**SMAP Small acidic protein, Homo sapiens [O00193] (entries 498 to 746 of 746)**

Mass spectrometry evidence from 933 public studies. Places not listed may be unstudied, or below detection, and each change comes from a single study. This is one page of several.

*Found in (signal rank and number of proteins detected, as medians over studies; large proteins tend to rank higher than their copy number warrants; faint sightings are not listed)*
- fibroblasts | no. 3200 of 6800 (3 studies, 2500 to 3300)
- intestinal organoid monolayers (Homo sapiens with microbial community) | no. 3100 of 6300 (1 study)
- COR-L24 cells | no. 3600 of 8500 (1 study)
- colorectal tumor | no. 3900 of 10000 (1 study)
- high-grade glioma | no. 2700 of 4600 (1 study)
- left ventricle | no. 2900 of 5600 (4 studies, 2400 to 4400)
- liver | no. 2700 of 4900 (7 studies, 1200 to 4200)
- prostate | no. 2700 of 4700 (2 studies, 1500 to 3900)
- blood neutrophils | no. 2700 of 4500 (3 studies, 2200 to 3400)
- U-87 MG cells | no. 3400 of 7400 (1 study)
- HEK293A cells | no. 2600 of 4400 (1 study)
- brain microvascular endothelial cells | no. 2700 of 4500 (4 studies, 2100 to 3200)
- HSMM-C3 cells | no. 2600 of 4100 (1 study)
- DKFZ-BT66 cells | no. 3100 of 5700 (1 study)
- right atrium | no. 2900 of 5200 (2 studies, 2800 to 3100)
- JJN-3 cells | no. 3700 of 8400 (1 study)
- bone marrow plasma cells | no. 2700 of 4400 (2 studies, 1400 to 4000)
- dermal microvascular endothelial cells | no. 3300 of 6700 (2 studies, 2800 to 3900)
- K029A cells | no. 3300 of 6600 (1 study)
- LX-2 cells | no. 3500 of 7300 (2 studies, 3400 to 3600)
- umbilical vein endothelial cells | no. 3000 of 5400 (5 studies, 1300 to 4300)
- MRC-5 cells (Homo sapiens with Simian adenovirus Y25 with Severe acute respiratory syndrome coronavirus 2) | no. 3200 of 5900 (1 study)
- U251 cells | no. 3000 of 5200 (3 studies, 2000 to 3300)
- lung adenocarcinoma cells | no. 3600 of 7100 (2 studies, 1600 to 5500)
- EGI-1 cells | no. 3200 of 5800 (1 study)
- HMC3 cells | no. 3800 of 8100 (2 studies, 3700 to 4000)
- hepatic stellate cells | no. 3400 of 6400 (1 study)
- urothelial tumoroids | no. 2700 of 3800 (1 study)
- macrophages | no. 2700 of 3900 (1 study)
- AC16 cells (Homo sapiens with Severe acute respiratory syndrome coronavirus 2) | no. 2900 of 4400 (1 study)
- cortical organoids | no. 3100 of 4900 (3 studies, 2000 to 3400)
- MEL202 R625G-DEG cells | no. 3900 of 7900 (1 study)
- SaOS-2 cells | no. 3700 of 7000 (1 study)
- enteroids | no. 3500 of 6300 (1 study)
- 1BR3-hTERT cells | no. 3800 of 7400 (1 study)
- GAMG cells | no. 3700 of 7000 (2 studies, 3200 to 4200)
- thoracic aorta | no. 3700 of 6800 (1 study)
- cancer cell lines | no. 3700 of 6900 (2 studies, 3400 to 4000)
- patient-derived tumoroids | no. 3700 of 6600 (1 study)
- prostate cancer organoids | no. 3800 of 7100 (1 study)
- adrenal gland | no. 3800 of 6900 (2 studies, 2900 to 4600)
- iPSC-derived macrophages | no. 3500 of 6100 (2 studies, 1400 to 5600)
- LS1034 cells | no. 4000 of 7900 (1 study)
- GSC456 glioblastoma stem cells | no. 3800 of 7000 (1 study)
- kidney tubulointerstitium | no. 3800 of 6800 (1 study)
- cultured breast cell line | no. 3900 of 6900 (1 study)
- iPSC-derived endothelial cells | no. 3800 of 6700 (1 study)
- H441 cells | no. 3400 of 5500 (2 studies, 1900 to 5000)
- A549 cells (Homo sapiens with Influenza B virus) | no. 3400 of 5300 (1 study)
- transplanted colon organoids | no. 3200 of 4700 (1 study)
- KYSE-270 cells | no. 4300 of 8300 (1 study)
- head and neck squamous cell carcinoma tumor | no. 4700 of 9200 (1 study)
- mesangial cells | no. 4100 of 6800 (1 study)
- tumor pericytes | no. 3700 of 5600 (1 study)
- midbrain organoids | no. 3900 of 6300 (1 study)
- iPSC-derived cardiac cells | no. 4100 of 6800 (1 study)
- IGROV1 cells | no. 3600 of 5200 (1 study)
- kidney tubular epithelial cells | no. 4800 of 9200 (1 study)
- foreskin fibroblasts | no. 4300 of 7200 (1 study)
- OCI-Ly1 cells | no. 4600 of 7900 (1 study)
- intestinal epithelial cell monolayers | no. 3800 of 5500 (1 study)
- cancer-associated fibroblasts | no. 4300 of 6700 (2 studies, 4100 to 4400)
- induced neurons | no. 4600 of 7600 (3 studies, 3900 to 5200)
- VL-17A cells | no. 4100 of 6100 (1 study)
- THP-1 macrophages (Homo sapiens with Vaccinia virus) | no. 4500 of 7200 (1 study)
- kidney cortex | no. 4300 of 6200 (1 study)
- iPSC-derived dopaminergic neurons | no. 6000 of 8800 (1 study)

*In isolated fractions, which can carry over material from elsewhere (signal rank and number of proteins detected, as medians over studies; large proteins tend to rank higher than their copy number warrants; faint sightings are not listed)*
- THP-1 macrophages, culture medium | no. 27 of 430 (1 study)
- UL3 cells, acid-soluble proteins | no. 81 of 340 (1 study)
- MDA-MB-231 cells, perchloric acid-soluble fraction | no. 120 of 540 (1 study)
- HEK293F cells, cytosol | no. 320 of 2900 (1 study)
- BEAS-2B cells, cytoplasm | no. 380 of 3800 (1 study)
- MDS-L cells, nucleus | no. 320 of 2400 (1 study)
- neuroblastoma tumoroids, culture medium | no. 270 of 1200 (1 study)
- HUVEC, extracellular matrix deposit | no. 320 of 1700 (1 study)
- colorectal cancer cell lines, culture medium | no. 530 of 4100 (1 study)
- iPSC-derived astrocytes, culture medium | no. 480 of 3100 (1 study)
- hippocampus, lysis buffer extract | no. 570 of 4300 (1 study)
- MDA-MB-231 cells, cytosol | no. 610 of 4200 (1 study)
- SW480 cells, culture medium | no. 680 of 5100 (1 study)
- SU-DHL-5 cells, chromatin | no. 600 of 3400 (1 study)
- pancreatic ductal adenocarcinoma cells, secretome | no. 580 of 3100 (1 study)
- fibroblasts, cytosol | no. 920 of 6100 (1 study)
- fibroblasts, cytosol (Homo sapiens with Murine respirovirus) | no. 960 of 5900 (1 study)
- hippocampus, RIPA buffer extract | no. 810 of 4200 (1 study)
- pancreatic cancer cell lines, culture medium | no. 860 of 4100 (1 study)
- MDA-MB-231 cells, membranes | no. 940 of 4300 (1 study)
- lung cancer cell lines, culture medium | no. 920 of 4100 (1 study)
- cancer-associated fibroblasts, culture medium | no. 920 of 4100 (1 study)
- HEK293 cells, nucleoplasm | no. 860 of 3400 (1 study)
- MIA PaCa-2 cells, culture medium | no. 740 of 2500 (1 study)
- LS1034 cells, culture medium | no. 1200 of 5700 (1 study)
- naive pluripotent stem cells, chromatin | no. 1300 of 5600 (1 study)
- HBEC34-KT cells, culture medium | no. 1200 of 5000 (1 study)
- rhabdomyosarcoma cells, membranes | no. 1200 of 4500 (1 study)
- neuroblastoma xenograft, plasma membrane | no. 1200 of 4300 (1 study)
- engineered vascular tissue, soluble extract | no. 2200 of 8100 (1 study)

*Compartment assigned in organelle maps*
- cytosol | Flp-In 293 cells, U2OS cells, HEK293 cells, SGBS adipocytes, SGBS preadipocytes, THP-1 cells, CFBE41o- cells, A549 cells

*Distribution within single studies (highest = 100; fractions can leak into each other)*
- haematopoietic and lymphoid cancer cell lines 100, prostate cancer cell lines 52, large intestine cancer cell lines 52, skin cancer cell lines 49, down to biliary tract cancer cell lines 16
- HCC1187 cells 100, SK-BR-3 cells 74, HCC1569 cells 70, LCC2 cells 64, down to HCC70 cells 39
- embryoid bodies 100, induced pluripotent stem cells 76, foreskin fibroblasts 52
- induced pluripotent stem cells 100, HT-29 cells 67, RKO cells 49
- Caki-1 cells 100, ECRF24 cells 81, A-498 cells 81, ACHN cells 52, down to Caki-2 cells 36
- OCI-AML2 cells 100, OCI-AML5 cells 87, Mono-Mac-6 cells 86, KG-1a cells 79, down to ML-2 cells 39
- SK-MEL-1 cells 100, G-361 cells 90, SK-MEL-3 cells 62, SH-4 cells 54, down to RPMI-7951 cells 43
- SU.86.86 cells 100, TT cells 92, COR-L24 cells 53, KYSE-270 cells 31
- fractions of trophectoderm stem cells: whole 100
- Hep3B cells 100, HLE cells 76, PH5CH hepatocytes 70, Huh7 cells 66, down to PLC/PRF/5 cells 22
- BLM cells 100, SK-MEL-2 cells 76, LPS141 cells 76, K562 cells 71, down to NCI-H2030 cells 31
- HPAC cells 100, MIA PaCa-2 cells 100, Panc 10.05 cells 97, PANC-1 cells 75, down to SW1990 cells 31
- Hep3B cells 100, HLE cells 76, PH5CH cells 70, PH5CM-LTb1 cells 67, down to PLC/PRF/5 cells 22
- fractions of neural stem cells: whole 100, cytosol 91, nucleus 19

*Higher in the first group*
- vemurafenib (24 h) vs untreated [human A375 melanoma cells]: 1.6× (n=3)
- 24 h after induction vs uninduced, both DMSO vehicle [chromatin fraction of human BLaER1 cells]: 1.7× (n=3)
- SARS-CoV-2 infection (24 h) vs mock [human Calu-3 cells]: 1.9× (n=3)
- day 43 vs day 0 of differentiation [human cerebral organoids derived from stem cells]: 1.5× (n=4)
- primary colorectal carcinoma vs normal adjacent mucosa [colon tissue of patients with metastatic colorectal cancer]: 4× (n=4)
- colorectal cancer tumor vs adjacent normal tissue [colon tissue from colorectal cancer patients]: 2.7× (n=45)
- Torin vs DMSO [cultured human cells (FamC set)]: 1.3× (n=4)
- CSC-enriched spheroids in serum-free 3D culture vs adherent parental cells in serum-containing medium [human HCT116 colorectal cancer cells]: 1.5× (n=3)
- AAV5 triple transfection (72 h) vs mock transfection [human FreeStyle 293-F (HEK293) suspension cells]: 1.5× (n=3)
- hypoxia (1% O2, 1 week) vs normoxia (21% O2) [human HEK293 wild-type cells]: 1.7× (n=3)
- HNF4A DNA-binding domain deletion vs wild type, at day 16 [immature hepatocytes (day 16 of differentiation) derived from human embryonic stem cells]: 1.8× (n=4)
- vaccinia virus infection (18 h) vs mock [human HFFF-TERT fibroblasts, cell-surface glycoprotein enrichment]: 1.8× (n=2)
- day 8 vs day 0 of neuronal differentiation [H9 human embryonic stem cells differentiating into induced neurons by NGN2 induction]: 1.3× (n=2)
- day 10 vs day 0 of neuronal differentiation [H9 human embryonic stem cells differentiating into induced neurons by NGN2 induction]: 1.4× (n=2)
- passage 0 vs day 17 of differentiation [human induced pluripotent stem cells differentiated into keratinocytes in culture]: 3.4× (n=5)
- hepatocellular carcinoma tumor vs adjacent non-tumor tissue [liver tissue from patients with hepatocellular carcinoma]: 1.9× (n=124)
- liver metastasis vs normal adjacent colon mucosa [liver tissue of patients with metastatic colorectal cancer vs colon tissue of patients with metastatic colorectal cancer]: 4.5× (n=4)
- STARD7 shRNA knockdown vs control shRNA [human MCF7 breast cancer cells]: 1.5× (n=3)
- CREB knockdown vs control [human neuroblastoma cells]: 1.7× (n=3)
- 5 uM brequinar (24 h) vs DMSO [human PaTu-8988T pancreatic cancer cells]: 1.3× (n=3)
- MZ1-resistant vs parental [human SUM159 breast cancer cells]: 1.5× (n=4)
- temozolomide for 6 days vs untreated [human U251 glioblastoma cells under continuous temozolomide treatment]: 1.5× (n=5)

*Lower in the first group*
- PeS-9 (4 µM, 48 h) vs DMSO vehicle [human 22Rv1 prostate cancer cells]: 1.5× (n=3)
- gemcitabine (20 nM, 24 h) vs untreated [human A375 melanoma cells]: 2.6× (n=3)
- RTCB knockout vs non-targeting control, both pre-treated with interferon alpha [human A549 lung adenocarcinoma cells pre-treated with interferon alpha]: 1.7× (n=4)
- EBV infection (2 days) vs uninfected [primary B cells isolated from human peripheral blood and cultured]: 1.4× (n=3)
- EBV infection (4 days) vs uninfected [primary B cells isolated from human peripheral blood and cultured]: 1.7× (n=3)
- EBV infection (7 days) vs uninfected [primary B cells isolated from human peripheral blood and cultured]: 1.8× (n=3)
- EBV infection (14 days) vs uninfected [primary B cells isolated from human peripheral blood and cultured]: 1.8× (n=3)
- EBV infection (28 days) vs uninfected [primary B cells isolated from human peripheral blood and cultured]: 1.9× (n=3)
- cortical organoids (IDMA medium) vs undifferentiated iPSCs [10-week cortical organoids differentiated from human induced pluripotent stem cells vs human induced pluripotent stem cells (UCLiOO017-A-1 line)]: 3.1× (n=3)
- STM METTL3 inhibitor vs DMSO [cultured human cells]: 1.7× (n=4)
- ATP5MG-tFT expression vs no fusion protein [human HEK293 Flp-In T-REx cells]: 1.6× (n=4)
- MG132 vs DMSO in cysteine-free medium [human HEK293T cells]: 1.6× (n=4)
- day 12 of hepatogenic differentiation vs day 0 undifferentiated [human induced pluripotent stem cells undergoing hepatogenic differentiation]: 1.9× (n=4)
- day 12 of HC3X differentiation vs day 0 undifferentiated [human induced pluripotent stem cells undergoing hepatogenic differentiation]: 2× (n=4)
- day 20 of HC3X differentiation vs day 0 undifferentiated [human induced pluripotent stem cells undergoing hepatogenic differentiation]: 2.3× (n=4)
- Torin2 (24 h) vs DMSO [human HMC3 microglial cells]: 1.6× (n=3)
- Ngn2-induced neurons (18 days) vs hiPSCs [human hiPSC-derived Ngn2-induced neurons vs human hiPSCs]: 6× (n=2)
- FAM134A/B/C triple knockout vs wild type [day-12 induced neurons derived from human H9 embryonic stem cells]: 1.4× (n=3)
- FAM134A/B/C, TEX264 and CCPG1 quintuple knockout vs wild type [day-12 induced neurons derived from human H9 embryonic stem cells]: 1.4× (n=3)
- ATG12 knockout vs wild type [day-12 induced neurons derived from human H9 embryonic stem cells]: 1.8× (n=3)
- day 14 of neuronal induction vs undifferentiated iPSCs [human iPSC-derived cells carrying doxycycline-inducible NGN2, cultured feeder-free]: 2.5× (n=3)
- day 17 of differentiation vs day 0 [human induced pluripotent stem cells differentiated into keratinocytes in culture]: 4.1× (n=5)
- day 14 of neuronal differentiation vs undifferentiated iPSCs [human KOLF2.1J iPSCs differentiated into neurons in culture]: 1.7× (n=5)
- day 21 of neuronal differentiation vs undifferentiated iPSCs [human KOLF2.1J iPSCs differentiated into neurons in culture]: 2× (n=5)
- day 28 of neuronal differentiation vs undifferentiated iPSCs [human KOLF2.1J iPSCs differentiated into neurons in culture]: 1.8× (n=5)
- day 5 vs day 0 of doxycycline-induced NGN3 differentiation [human NGN3-inducible iPSC-derived neurons (NGN3m line) differentiated in culture]: 3.4× (n=3)
- day 5 vs day 3 of doxycycline-induced NGN3 differentiation [human NGN3-inducible iPSC-derived neurons (NGN3m line) differentiated in culture]: 2.8× (n=3)
- day 7 of differentiation vs day 0 iPSCs [human Ff-I01 iPSCs differentiated into hepatocyte-like cells in 2D culture]: 1.5× (n=3)
- day 9 of differentiation vs day 0 iPSCs [human Ff-I01 iPSCs differentiated into hepatocyte-like cells in 2D culture]: 1.9× (n=3)
- day 11 of differentiation vs day 0 iPSCs [human Ff-I01 iPSCs differentiated into hepatocyte-like cells in 2D culture]: 2.3× (n=3)
- day 13 of differentiation vs day 0 iPSCs [human Ff-I01 iPSCs differentiated into hepatocyte-like cells in 2D culture]: 3× (n=3); this study has 2 more such comparisons
- chronic BRAF-inhibitor resistant vs parental, both DMSO-treated [human K029A melanoma cells]: 2× (n=3)
- day 15 of differentiation vs day 0, wild type [human LUHMES cells differentiated towards neurons in culture]: 1.5× (n=3)
- palbociclib (7 days) vs DMSO, in serum-containing medium [human MDA-MB-231 breast cancer cells]: 1.9× (n=2)
- palbociclib (7 days) vs DMSO, serum-free medium for the last 24 h [human MDA-MB-231 breast cancer cells]: 1.5× (n=3)
- day 10 vs day 1 of differentiation, without IGF1 [primary human myotubes differentiated in culture from skeletal muscle myoblasts in serum-free medium]: 1.6× (n=4)
- day 10 vs day 1 of differentiation, with IGF1 [primary human myotubes differentiated in culture from skeletal muscle myoblasts in serum-free medium]: 1.7× (n=4)
- day 59 duct-like organoids vs day 13 pancreatic progenitors [pancreatic cells differentiated in vitro from human embryonic stem cell line HUES8]: 1.3× (n=3)
- 5 uM brequinar (7 days) vs DMSO [human PaTu-8902 pancreatic cancer cells]: 1.5× (n=3)
- day 18 vs day 0 of neuronal induction, 3D culture [human ReNcell neural stem cells differentiated into neurons]: 3.4× (n=2)
- palbociclib alone (enlarged) vs palbociclib plus Torin1 for 6 days [human RPE1 cells arrested in G1 with palbociclib]: 1.7× (n=3)
- 10 µM TCBPS vs DMSO (8 days) [in vitro differentiated human SGBS adipocytes]: 2.3× (n=4)
- heterozygous USP7 knockout vs wild type, undifferentiated [human SH-SY5Y neuroblastoma cells]: 2.1× (n=3)
- FT671 vs DMSO, undifferentiated [human SH-SY5Y neuroblastoma cells]: 1.7× (n=3)
- retinoic acid in 10% FBS for 6 days vs undifferentiated [human SH-SY5Y neuroblastoma cells]: 2.3× (n=3)
- retinoic acid then retinoic acid plus TPA in 10% FBS for 6 days vs undifferentiated [human SH-SY5Y neuroblastoma cells]: 2.1× (n=3)
- retinoic acid in 3% FBS for 6 days vs undifferentiated [human SH-SY5Y neuroblastoma cells]: 1.8× (n=3)
- 2 days after wounding vs 1 day after wounding [full-thickness skin biopsies from leg wounds of healthy older adults]: 2.2× (n=14)
- 7 days after wounding vs 1 day after wounding [full-thickness skin biopsies from leg wounds of healthy older adults]: 1.7× (n=14)
- DON vs untreated [human U937 promonocytic cells]: 1.4× (n=3)
- DON plus prostratin vs untreated [human U937 promonocytic cells]: 1.4× (n=3)

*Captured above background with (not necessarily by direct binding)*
- ARNTL pull-down vs IgG, enzalutamide-resistant 42D cells [RIME pull-downs from human 42D enzalutamide-resistant prostate cancer cells]: 3.4× (n=4)
- TCL1A antibody pull-down vs IgG isotype control [immunoprecipitates from human chronic lymphocytic leukemia cells vs immunoprecipitates from human B-cell lysates]: 2.2× (n=3)
- V5-CT45 pull-down vs V5 alone [anti-V5 pull-downs from human COV318 ovarian cancer cells]: quantified only in COV318 V5-CT45 (n=3)
- DHX15 pull-down vs control IgG [immunoprecipitates from cultured human cells carrying a control Renilla sgRNA]: 2.2× (n=3)
- BirA-ADAR1 p110 vs BirA-GFP, untreated [BioID proximity-labeling pull-downs from human Flp-In T-REx 293 cells]: quantified only in p110 untreated (n=3)
- BirA-ADAR1 p110 vs BirA-GFP, both interferon alpha 2a treated [BioID proximity-labeling pull-downs from human Flp-In T-REx 293 cells]: quantified only in p110 IFN (n=3)
- BirA-ADAR1 p110 EAA mutant vs BirA-GFP, untreated [BioID proximity-labeling pull-downs from human Flp-In T-REx 293 cells]: quantified only in p110 EAA untreated (n=3)
- BirA-ADAR1 p110 EAA mutant vs BirA-GFP, both interferon alpha 2a treated [BioID proximity-labeling pull-downs from human Flp-In T-REx 293 cells]: quantified only in p110 EAA IFN (n=3)
- SRBD1-HA pull-down vs parental cells without HA tag [anti-HA pull-downs from formaldehyde-crosslinked human HAP1 cells]: quantified only in SRBD1-HA bait (n=4)
- wild-type Sec61b pull-down vs control pull-down [Sec61b pull-downs from human HEK293 cells]: 3.5× (n=2)
- wild-type Sec61b pull-down with ER stress-inducing drug vs control pull-down [Sec61b pull-downs from human HEK293 cells]: 4.7× (n=2)
- TurboID-UPF3B wild type vs TurboID control [proximity-labelled proteins in human Flp-In T-REx 293 UPF3B knockout cells]: quantified only in UPF3B wild type (n=3)
- BirA*Flag-tLT330 pull-down vs BirA*Flag alone [streptavidin pull-downs from human HEK293 cells]: 4× (n=3)
- tLT330-BirA*Flag pull-down vs BirA*Flag alone [streptavidin pull-downs from human HEK293 cells]: 9.3× (n=3)
- BirA-RAD18 vs BirA control, both UV-exposed with biotin [streptavidin pull-downs from human HEK-293 cells expressing AP-ubiquitin and BirA constructs]: 2.7× (n=3)
- TTC33-EGFP pull-down vs non-tagged control [anti-GFP pull-downs from human HEK293-derived cells]: 4.4× (n=3)
- SAD P protein wild-type pull-down vs negative control pull-down [pull-downs from human HEK293T cells]: 2.2× (n=3)
- SAD P protein S179P mutant pull-down vs negative control pull-down [pull-downs from human HEK293T cells]: 2.6× (n=3)
- APEX2-lamin A fusion vs free APEX2 [streptavidin pull-downs of biotinylated proteins from live human HEK293T cells expressing APEX2 constructs]: 3.7× (n=4)
- ARNTL pull-down vs IgG, cells in FBS [RIME pull-downs from human LNCaP prostate cancer cells]: 3.7× (n=4)
- ERα-Flag BAR without doxycycline vs with doxycycline (ERα-Flag silenced) [anti-Flag BAR pull-downs from human MCF7-Tet-Off cells with inducible ERα-Flag]: 2.9× (n=3)
- His6-Max pull-down vs His6-GFP control pull-down [His6-tagged bait pull-downs on m-IMAC columns from human MCF-7 cell lysate]: 6.3× (n=3, technical repeats)
- IFNAR2-TurboID vs Lyn11-GFP-TurboID, no IFN-α2 [streptavidin pull-downs of biotinylated proteins from human MRC-5/hTERT lung fibroblasts expressing TurboID fusions]: quantified only in IFNAR2 0 min (n=3)
- IFNAR2-TurboID vs Lyn11-GFP-TurboID, both with IFN-α2 for 60 min [streptavidin pull-downs of biotinylated proteins from human MRC-5/hTERT lung fibroblasts expressing TurboID fusions]: quantified only in IFNAR2 60 min (n=3)
- IRF9-TurboID vs TurboID-GFP, both with IFN-α2 for 20 min [streptavidin pull-downs of biotinylated proteins from human MRC-5/hTERT lung fibroblasts expressing TurboID fusions]: 3.6× (n=3)
- IRF9-TurboID vs TurboID-GFP, both with IFN-α2 for 120 min [streptavidin pull-downs of biotinylated proteins from human MRC-5/hTERT lung fibroblasts expressing TurboID fusions]: 4.1× (n=3)
- V5-CT45 pull-down vs V5 alone [anti-V5 pull-downs from human OVCAR5 ovarian cancer cells]: quantified only in OVCAR5 V5-CT45 (n=3)
- probe PP-2 vs parent compound without probe [biotin-neutravidin enrichments of photo-crosslinked, clicked proteins from human SJSA-1 osteosarcoma cells]: quantified only in probe (n=4)
- TurboID-TAp53β pull-down vs TurboID alone [streptavidin pull-downs from human U2OS Flp-In T-REx cells expressing TurboID fusions, induced with tetracycline for 24 h]: quantified only in TAp53β (n=3)
- TurboID-Δ133p53α pull-down vs TurboID alone [streptavidin pull-downs from human U2OS Flp-In T-REx cells expressing TurboID fusions, induced with tetracycline for 24 h]: quantified only in Δ133p53α (n=3)
- TurboID-Δ40p53α pull-down vs TurboID alone [streptavidin pull-downs from human U2OS Flp-In T-REx cells expressing TurboID fusions, induced with tetracycline for 24 h]: quantified only in Δ40p53α (n=3)

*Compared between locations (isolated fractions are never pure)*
- late vs early endosomes, infected without amphotericin B [Homo sapiens A549 cells]: 1.8× lower (n=3)
- CAF secretome vs colorectal cancer cell secretome [Homo sapiens culture medium]: 1.6× lower (n=9)
- nucleus vs cytosol, resting cells [Homo sapiens CD4+ T cells]: 4.1× lower (n=3)
- membrane/organelle fraction vs cytosol, resting cells [Homo sapiens CD4+ T cells]: 1.9× lower (n=3)
- isolated cerebral vessels vs bulk cortical tissue [cortical brain tissue of healthy adult humans]: 5.5× lower (n=4)
- nucleus vs cytoplasm in mock-infected cells [Homo sapiens cultured cells]: 3.8× lower (n=4)
- fibroblasts vs iPSCs [Homo sapiens]: 1.5× lower (n=3)
- foreskin fibroblasts vs H9 embryonic stem cells [Homo sapiens]: 1.3× lower (n=3)
- nuclear fraction vs cytoplasmic fraction [Homo sapiens HEK293F cells]: 2.4× lower (n=4)
- HepG2 cells vs PH5CH hepatocytes [Homo sapiens]: 1.6× lower (n=3)
- HT-29 cells vs iPSCs [Homo sapiens]: 1.4× lower (n=3)
- CD44-negative GLAST-negative oligodendrocyte-like cells vs CD44-positive GLAST-positive astrocyte-like cells [sorted cells of the IDH1-mutant astrocytoma-derived line LGG275 after growth factor withdrawal]: 1.6× higher (n=3)
- liver sinusoidal endothelial cells vs hepatocytes [Homo sapiens]: 6.2× higher (n=3)
- nucleus vs whole cell input [human neural stem cells]: 3.9× lower (n=4)
- nucleus vs cytosol [human neural stem cells]: 3.9× lower (n=4)
- hSYN1::dTomato+ neurons vs SOX2::EGFP+ progenitors at day 40 [Homo sapiens]: 1.5× higher (n=3)
- ductal organoids vs exocrine tissue [Homo sapiens]: 3× lower (n=2)
- RKO cells vs iPSCs [Homo sapiens]: 2× lower (n=3)

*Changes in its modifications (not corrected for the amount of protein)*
- K13 acetylation (O00193): MS-275 (3 µM, 24 h) vs untreated [human HAP1 cells]: 1.5× lower (n=3)
- K91 ubiquitination (GlyGly on lysine) (O00193): serpinc1 overexpression vs control lentivirus [human HepG2 cells stably transduced with lentivirus]: 2.1× higher (n=3)
- K91 acetylation (O00193): KANSL2 knockout vs wild type [human JJN3 multiple myeloma cells]: 1.3× higher (n=4)
- S147 phosphorylation (O00193): HBSS starvation (1 h) vs fed DMEM [human A549 cells]: 1.8× higher (n=6)
- S147 phosphorylation (O00193): 4 days vs 0 min of differentiation [human pluripotent stem cells differentiating into cerebral organoids]: 2.5× higher (n=4)
- S17 phosphorylation (O00193): HBSS starvation (1 h) vs fed DMEM [human A549 cells]: 1.8× higher (n=6)
- S17 phosphorylation (O00193): MRTX1257 (24 h) vs DMSO [human NCI-H358 lung cancer cells]: 1.3× higher (n=4)
- S17 phosphorylation (O00193): advanced heart failure vs non-failing control [left ventricle myocardium of adult humans]: 1.7× lower (n=8)
- S17 phosphorylation (O00193): MRTX1257 (24 h) vs DMSO [human MIA PaCa-2 pancreatic cancer cells]: 1.4× higher (n=4)
- S17 phosphorylation (O00193): differentiated adipocytes (solvent) vs preadipocytes [differentiated human SGBS adipocytes at day 12 vs human SGBS preadipocytes]: 1.7× lower (n=4)
- S17 phosphorylation (O00193): 8 days vs 0 min of differentiation [human pluripotent stem cells differentiating into cerebral organoids]: 1.3× higher (n=4)
- S24 phosphorylation (O00193): 8 days vs 0 min of differentiation [human pluripotent stem cells differentiating into cerebral organoids]: 1.3× higher (n=4)
- S7 phosphorylation (O00193): LB-100 (4 µM, 12 h) vs untreated [human SW-480 colorectal adenocarcinoma cells]: 4.1× higher (n=4)
- S87 phosphorylation (O00193): 10% serum (10 min) vs untreated [human HaCaT cells]: 5.7× higher (n=4)
- S93 phosphorylation (O00193): 30 min anti-IgM stimulation vs unstimulated, both with DMSO solvent [human BL-2 Burkitt lymphoma cells]: 1.5× higher (n=2)